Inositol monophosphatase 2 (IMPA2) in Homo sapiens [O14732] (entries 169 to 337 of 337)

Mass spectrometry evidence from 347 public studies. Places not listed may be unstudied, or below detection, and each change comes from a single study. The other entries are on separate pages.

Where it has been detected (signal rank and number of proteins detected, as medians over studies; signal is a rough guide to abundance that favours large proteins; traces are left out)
• A549-hACE2 cells (Homo sapiens with Severe acute respiratory syndrome coronavirus 2); no. 3800 of 6700 (1 study)
• SKM-1 cells; no. 3600 of 6000 (1 study)
• stem cell-derived cerebral organoids; no. 3500 of 5600 (1 study)
• RKO cells; no. 3400 of 5000 (2 studies, 1700 to 5000)
• NCI-H2030 cells; no. 3800 of 6200 (1 study)
• MDA-MB-231 cells; no. 4000 of 7000 (7 studies, 2000 to 6200)
• Calu-3 cells (Homo sapiens with Severe acute respiratory syndrome coronavirus 2); no. 4200 of 7500 (2 studies, 3700 to 4700)
• SW480 cells; no. 4300 of 8200 (4 studies, 3300 to 5600)
• placenta barrier model; no. 4100 of 7200 (1 study)
• MCF-7 cells; no. 4100 of 7300 (6 studies, 2800 to 4900)
• pelvis; no. 3600 of 5400 (1 study)
• THP-1 cells; no. 3800 of 6100 (5 studies, 2100 to 4100)
• A549-hACE2 cells; no. 4000 of 6700 (1 study)
• HEK293T cells; no. 4300 of 7800 (7 studies, 2800 to 6000)
• jejunal enterocytes; no. 3900 of 6200 (1 study)
• HMy2.C1R cells; no. 4400 of 7700 (1 study)
• iPSC-derived cardiac cells; no. 4100 of 6800 (1 study)
• MM.1S cells; no. 4200 of 7000 (3 studies, 1800 to 4800)
• Calu-3 cells; no. 4300 of 7400 (2 studies, 4000 to 4700)
• A-498 cells; no. 4300 of 7400 (1 study)
• KM12SM cells; no. 4100 of 6700 (1 study)
• intestinal epithelial cell monolayers; no. 3700 of 5500 (1 study)
• THP-1 macrophages; no. 3800 of 5500 (3 studies, 2200 to 4500)
• Huh7 cells (Homo sapiens with MERS coronavirus); no. 4200 of 6900 (1 study)
• renal proximal tubular epithelial cells (Homo sapiens with BK polyomavirus); no. 4400 of 7500 (1 study)
• NB4 cells; no. 3900 of 6000 (1 study)
• Huh7 cells (Homo sapiens with Severe acute respiratory syndrome coronavirus 2); no. 4400 of 7600 (1 study)
• renal proximal tubular epithelial cells; no. 4400 of 7500 (1 study)
• pluripotent stem cells; no. 3900 of 5600 (1 study)
• SW620 cells; no. 4300 of 6800 (3 studies, 3500 to 4500)
• retinal pigment epithelium; no. 4400 of 7100 (1 study)
• MM6 cells; no. 4000 of 5900 (1 study)
• pericytes (Homo sapiens with Human immunodeficiency virus 1 with Severe acute respiratory syndrome coronavirus 2); no. 4200 of 6500 (1 study)
• pericytes; no. 4200 of 6500 (1 study)
• 1321N1 cells; no. 5500 of 11000 (1 study)
• HEK293 cells; no. 4500 of 7200 (8 studies, middle half 3800 to 4900)
• U2OS cells; no. 5100 of 9300 (2 studies, 4500 to 5600)
• MCF10A cells; no. 4500 of 7400 (3 studies, 2200 to 5200)
• HAP1 cells; no. 4900 of 8600 (3 studies, 4500 to 5000)
• A375 cells; no. 4900 of 8100 (3 studies, 3600 to 5700)
• pericytes (Homo sapiens with Severe acute respiratory syndrome coronavirus 2); no. 4400 of 6500 (1 study)
• THP-1 macrophages (Homo sapiens with Vaccinia virus); no. 4700 of 7200 (1 study)
• QBI-293 cells; no. 4600 of 7000 (1 study)
• Merkel cell carcinoma xenograft tumor (Homo sapiens with Mus musculus); no. 5700 of 11000 (1 study)
• thoracic aorta; no. 4600 of 6800 (1 study)
• liver metastasis; no. 4700 of 7000 (1 study)
• DLD-1 cells; no. 5500 of 9300 (2 studies, 5200 to 5800)
• HCT116 cells; no. 5200 of 8000 (6 studies, 4300 to 6000)
• 293T cells; no. 5100 of 7600 (1 study)
• 293T cells (Homo sapiens with Severe acute respiratory syndrome coronavirus 2); no. 5200 of 7600 (1 study)
• induced neurons; no. 5500 of 8700 (2 studies, 5100 to 6000)
• SK-MEL-28 cells; no. 6300 of 11000 (1 study)
• HEK293 Flp-In cells; no. 5500 of 8400 (1 study)
• ovarian tumor; no. 6000 of 8900 (1 study)
• foreskin fibroblasts; no. 6000 of 9000 (1 study)
• PSN1 cells; no. 6100 of 8900 (1 study)
• kidney tubular epithelial cells; no. 6300 of 9200 (1 study)

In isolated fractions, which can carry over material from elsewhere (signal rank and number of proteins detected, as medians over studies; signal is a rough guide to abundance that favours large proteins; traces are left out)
• colorectal cancer organoids, culture medium; no. 710 of 3700 (1 study)
• A549 cells, late endosomes (Homo sapiens with Influenza A virus); no. 2200 of 7200 (1 study)

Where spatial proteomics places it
• cytosol; U2OS cells

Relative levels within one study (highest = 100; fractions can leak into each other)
• kidney cancer cell lines 100, breast cancer cell lines 54, ovary cancer cell lines 53, liver cancer cell lines 43, down to upper aerodigestive tract cancer cell lines 17
• HCC1569 cells 100, HCC1187 cells 95, HCC1937 cells 90, HCC70 cells 88, down to SK-BR-3 cells 47
• SUM149PT cells 100, HCC38 cells 97, HCC1143 cells 84, MDA-MB-157 cells 64, down to T47D cells 35
• MDA-MB-468 cells 100, HCC1599 cells 51, HCC2157 cells 39, HCC1937 cells 36, down to MDA-MB-231 cells 24
• induced pluripotent stem cells 100, embryoid bodies 90, foreskin fibroblasts 15
• HT-29 cells 100, induced pluripotent stem cells 92, RKO cells 18
• embryonic stem cells 100, embryoid bodies 84, foreskin fibroblasts 38
• embryoid bodies 100, embryonic stem cells 97, foreskin fibroblasts 48
• ML-2 cells 100, MM1 cells 68, U-937 cells 67, HL-60 cells 28, down to SIG-M5 cells 5
• COG-LL-394h cells 100, NALL-1 cells 80, MHH-CALL-2 cells 75, PEER cells 63, down to ALL-SIL cells 16
• CAL-33 cells 100, Jurkat cells 76, SK-N-AS cells 47, HEK293T cells 37
• HuH-1 cells 100, Huh7 cells 53, HuH-6 cells 42, SNU-182 cells 31, down to PH5CH hepatocytes 11
• A431 cells 100, NCI-H1975 cells 90, SK-MEL-2 cells 66, NCI-H2030 cells 58, down to BLM cells 9
• HuH-1 cells 100, Huh7 cells 53, Huh-6 cells 42, SNU-182 cells 31, down to PH5CH-LTm cells 10
• NCI-H1437 cells culture medium 100, NCI-H1975 cells culture medium 70, NCI-H23 cells culture medium 34
• SK-OV-3 cells 100, CaOV3 cells 45, IGROV1 cells 27, NIH:OVCAR-3 cells 26
• fractions of neural stem cells: cytosol 100, whole 97, nucleus 31
• NOMO-1 cells 100, MOLM-16 cells 6

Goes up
• osteogenic induction for 14 days vs growth medium (day 0), mock control cells — human ASC/TERT1 adipose-derived mesenchymal stem cells carrying an empty vector — 4.6-fold (n=3)
• EBV infection (4 days) vs uninfected — primary B cells isolated from human peripheral blood and cultured — 3.7-fold (n=3)
• EBV infection (7 days) vs uninfected — primary B cells isolated from human peripheral blood and cultured — 4.1-fold (n=3)
• EBV infection (14 days) vs uninfected — primary B cells isolated from human peripheral blood and cultured — 3.7-fold (n=3)
• EBV infection (28 days) vs uninfected — primary B cells isolated from human peripheral blood and cultured — 2.8-fold (n=3)
• 24 h after induction vs uninduced, both DMSO vehicle — chromatin fraction of human BLaER1 cells — 2.1-fold (n=3)
• Torin vs DMSO — cultured human cells (FamC set) — 1.3-fold (n=4)
• polychromatophilic stage vs late basophilic stage — FACS-sorted erythroid cells from in vitro differentiation of human CD34+ hematopoietic stem and progenitor cells — 1.6-fold (n=4)
• gefitinib-resistant HCC827/GR vs parental HCC827 — human HCC827 lung adenocarcinoma cells — 2.7-fold (n=3)
• BRG1 knockout after 8 months vs early time point — human HCT116 colorectal cancer cells — 1.5-fold (n=2)
• induced hepatocytes vs iPSCs, both control — induced hepatocytes differentiated from human iPSCs in culture vs human induced pluripotent stem cells — 3.2-fold (n=5)
• iPSC 201B7 vs parental dermal fibroblasts — human induced pluripotent stem cells 201B7 vs human dermal fibroblasts HDF1388 in culture — quantified only in iPSC (n=3)
• signet ring carcinoma cells vs non-cancerous epithelial cells — laser-microdissected cells from formalin-fixed prostate tissue of a patient with signet ring cell carcinoma — 5.2-fold (n=3)
• 10 µM TBBPA vs DMSO (8 days) — in vitro differentiated human SGBS adipocytes — 1.9-fold (n=4)
• abrocitinib 4 weeks vs before treatment, lesional skin — skin tape strips from adults with moderate-to-severe atopic dermatitis, abrocitinib arm — 2.3-fold (n=11)
• DOT1L inhibitor plus EZH2 inhibitor vs DMSO — human SU-DHL-6 diffuse large B cell lymphoma cells — 2.4-fold (n=4)
• metastatic vs primary tumour — fresh frozen synovial sarcoma tumours from patients — 3.3-fold (n=3)

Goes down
• chronic granulomatous disease vs healthy — purified blood neutrophil granulocytes from humans — 1.6-fold (n=5)
• cortical organoids (IDMA medium) vs undifferentiated iPSCs — 10-week cortical organoids differentiated from human induced pluripotent stem cells vs human induced pluripotent stem cells (UCLiOO017-A-1 line) — quantified only in iPSC (n=3)
• omipalisib vs DMSO — CT5-3hTERT cancer-associated fibroblast spheroids — 22-fold (n=3)
• DAP5 shRNA knockdown vs non-targeting shRNA — human H9 embryonic stem cells grown on Matrigel after passage on mouse feeder fibroblasts — 2.2-fold (n=4)
• toxic epidermal necrolysis vs healthy skin — pan-cytokeratin-positive keratinocytes laser-microdissected from FFPE skin biopsies of people — 2-fold (n=5)
• Barrett's esophagus vs normal esophagus — esophageal biopsies from humans — 1.8-fold (n=5)
• neoplastic parenchyma vs histologically healthy acinar parenchyma — microdissected parenchymal regions of pancreas from pancreatic ductal adenocarcinoma patients — 6.4-fold (n=9)
• non-peripartum cardiomyopathy vs healthy donors — left ventricular myocardium of adult women — 1.7-fold (n=4)
• chronic heat stress 39 °C for 1 day vs 37 °C, wild type — human HEK293T cells — 1.6-fold (n=3)
• HNF4A DNA-binding domain deletion vs wild type, at day 9 — hepatic progenitor cells (day 9 of differentiation) derived from human embryonic stem cells — 1.6-fold (n=4)
• MERS-CoV infection (24 h) vs mock — human Huh7 hepatoma cells — 1.3-fold (n=3)
• Inflachromene (5 days) vs untreated — proliferative early-passage human IMR90 lung fibroblasts — 2.1-fold (n=3)
• Ngn2-induced neurons (18 days) vs hiPSCs — human hiPSC-derived Ngn2-induced neurons vs human hiPSCs — 6.3-fold (n=2)
• day 1 vs day 0 of neuronal differentiation — H9 human embryonic stem cells differentiating into induced neurons by NGN2 induction — 1.6-fold (n=2)
• day 2 vs day 0 of neuronal differentiation — H9 human embryonic stem cells differentiating into induced neurons by NGN2 induction — 2.3-fold (n=2)
• day 4 vs day 0 of neuronal differentiation — H9 human embryonic stem cells differentiating into induced neurons by NGN2 induction — 4.2-fold (n=2)
• day 6 vs day 0 of neuronal differentiation — H9 human embryonic stem cells differentiating into induced neurons by NGN2 induction — 6-fold (n=2); this study has 3 more such comparisons
• day 7 of neuronal induction vs undifferentiated iPSCs — human iPSC-derived cells carrying doxycycline-inducible NGN2, cultured feeder-free — 3.8-fold (n=3)
• day 14 of neuronal induction vs undifferentiated iPSCs — human iPSC-derived cells carrying doxycycline-inducible NGN2, cultured feeder-free — 4.7-fold (n=3)
• day 60 vs day 5 of maturation, wild type — human iPSC-derived cardiomyocytes — 4.5-fold (n=3)
• day 60 vs day 5 of maturation, cTnC D65A mutant — human iPSC-derived cardiomyocytes — 15-fold (n=3)
• day 17 of differentiation vs day 0 — human induced pluripotent stem cells differentiated into keratinocytes in culture — 2.2-fold (n=5)
• passage 0 vs day 17 of differentiation — human induced pluripotent stem cells differentiated into keratinocytes in culture — quantified only in Day 17 (n=5)
• day 3 of neuronal differentiation vs undifferentiated iPSCs — human KOLF2.1J iPSCs differentiated into neurons in culture — 1.9-fold (n=5)
• day 4 of differentiation vs day 0 iPSCs — human Ff-I01 iPSCs differentiated into hepatocyte-like cells in 2D culture — 1.9-fold (n=2)
• day 7 of differentiation vs day 0 iPSCs — human Ff-I01 iPSCs differentiated into hepatocyte-like cells in 2D culture — 2.1-fold (n=3)
• day 9 of differentiation vs day 0 iPSCs — human Ff-I01 iPSCs differentiated into hepatocyte-like cells in 2D culture — 2.5-fold (n=3)
• day 11 of differentiation vs day 0 iPSCs — human Ff-I01 iPSCs differentiated into hepatocyte-like cells in 2D culture — 2.1-fold (n=3)
• day 13 of differentiation vs day 0 iPSCs — human Ff-I01 iPSCs differentiated into hepatocyte-like cells in 2D culture — 1.5-fold (n=3)
• apical-out suspension culture vs Matrigel culture, both in differentiation medium for 6 days — human jejunal enteroids derived from adult stem cells — 1.6-fold (n=4)
• CTL019 CAR-T cells (3 days) vs no CAR-T cells, non-targeting control — human JeKo-1 mantle cell lymphoma cells with CRISPR activation — 2.6-fold (n=3)
• erdafitinib-resistant vs parental — human JMSU1 bladder cancer cells — 1.8-fold (n=3)
• activation for 18 h vs unstimulated — human Jurkat T cells — 1.6-fold (n=3)
• transformed M1B26 cells vs MCF10A cells — FACS-sorted green-labelled human M1B26 cells (transformed MCF10A derivative) vs FACS-sorted red-labelled human MCF10A breast epithelial cells — 1.8-fold (n=5)
• M1 macrophages vs monocytes — monocyte-derived myeloid cells from healthy human blood donors vs monocytes from healthy human blood donors — 5.2-fold (n=3)
• M2 macrophages vs monocytes — monocyte-derived myeloid cells from healthy human blood donors vs monocytes from healthy human blood donors — 4.7-fold (n=3)
• TGF-β1 (10 days) vs untreated — human MCF10A cells — 1.4-fold (n=2)
• tamoxifen-resistant (TAMR) vs parental, both serum-starved and unstimulated — human MCF7 breast cancer cells — 1.9-fold (n=3)
• PRLX-93936 (500 nM, 10 h) vs DMSO — human PANC-1 pancreatic cancer cells — 1.5-fold (n=3)
• acinar cell carcinoma vs normal — formalin-fixed paraffin-embedded pancreas tissue from people — 7.4-fold (n=9)
• pancreatoblastoma vs normal — formalin-fixed paraffin-embedded pancreas tissue from people — 8.3-fold (n=9)
• pancreatic ductal adenocarcinoma vs normal — formalin-fixed paraffin-embedded pancreas tissue from people — 35-fold (n=9)
• day 3 vs day 0 of neuronal induction, 2D culture — human ReNcell neural stem cells differentiated into neurons — 3.2-fold (n=2)
• day 8 vs day 0 of neuronal induction, 2D culture — human ReNcell neural stem cells differentiated into neurons — 5.1-fold (n=2)
• day 18 vs day 0 of neuronal induction, 2D culture — human ReNcell neural stem cells differentiated into neurons — 5.9-fold (n=2)
• day 3 vs day 0 of neuronal induction, 3D culture — human ReNcell neural stem cells differentiated into neurons — 1.5-fold (n=2)
• 2 days after wounding vs 1 day after wounding — full-thickness skin biopsies from leg wounds of healthy older adults — 1.5-fold (n=14)
• 7 days after wounding vs 1 day after wounding — full-thickness skin biopsies from leg wounds of healthy older adults — 1.4-fold (n=14)
• 500 nM decitabine vs untreated — human SKOV3-IP1 ovarian cancer cells — 2.1-fold (n=3)
• SW620 vs SW480 cells — human SW620 colorectal adenocarcinoma cells vs human SW480 colorectal adenocarcinoma cells — 1.3-fold (n=3)
• Pladienolide B (1.5 nM, 48 h) vs untreated — human SW620 colorectal adenocarcinoma cells — 1.5-fold (n=3)
• PMA-differentiated M0 macrophages vs undifferentiated THP-1 monocytes — PMA-differentiated human THP-1 macrophages vs human THP-1 cells — quantified only in THP-1 monocytes (n=3)
• prostratin vs untreated — human U1 promonocytic cells latently infected with HIV-1 — 1.5-fold (n=3)
• prostratin vs untreated — human U937 promonocytic cells — 1.4-fold (n=3)
• DON vs untreated — human U937 promonocytic cells — 1.4-fold (n=3)
• DON plus prostratin vs untreated — human U937 promonocytic cells — 1.5-fold (n=3)

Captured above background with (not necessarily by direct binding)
• PIH1D1 BioID vs EGFP BioID, starvation — streptavidin pull-downs of BioID-labelled proteins from human Flp-In T-REx 293 cells — quantified only in PIH1D1 starved (n=3)
• FICD-FLAG pull-down vs untagged FICD control — anti-FLAG pull-downs from human HEK293T cells co-expressing FICD and PLD3 — 2.3-fold (n=3)

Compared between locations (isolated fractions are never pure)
• late vs early endosomes, infected without amphotericin B — Homo sapiens A549 cells — 2.4-fold higher (n=3)
• fibroblastic foci vs IPF alveoli — laser-capture microdissected formalin-fixed lung tissue from humans — 5.7-fold lower (n=12)
• fibroblasts vs iPSCs — Homo sapiens — 5.9-fold lower (n=3)
• foreskin fibroblasts vs H9 embryonic stem cells — Homo sapiens — 2.6-fold lower (n=3)
• foreskin fibroblasts vs HS980 embryonic stem cells — Homo sapiens — 2-fold lower (n=3)
• microsomes vs cell lysate — human HEK293T cells expressing cleavable epitope-tagged REEP5 — 1.4-fold lower (n=3)
• HepG2 cells vs PH5CH hepatocytes — Homo sapiens — 2.1-fold higher (n=3)
• HLE cells vs PH5CH hepatocytes — Homo sapiens — 1.7-fold higher (n=3)
• hiPS cells vs HEK293 cells, both carrying inducible KRAB-dCas9 — Homo sapiens — 10-fold higher (n=3)
• KURAMOCHI vs CAOV3 cells — Homo sapiens — quantified only in CAOV3 (n=6)
• nucleus vs whole cell input — human neural stem cells — 2.8-fold lower (n=4)
• nucleus vs cytosol — human neural stem cells — 3.2-fold lower (n=4)
• ductal organoids vs exocrine tissue — Homo sapiens — 4.1-fold lower (n=2)
• islets vs exocrine tissue, non-pregnant — Homo sapiens — 6.8-fold lower (n=6)
• PC3 vs 22RV1 cells, both vehicle controls in full medium — Homo sapiens — 2.6-fold lower (n=2)
• RKO cells vs iPSCs — Homo sapiens — 5.1-fold lower (n=3)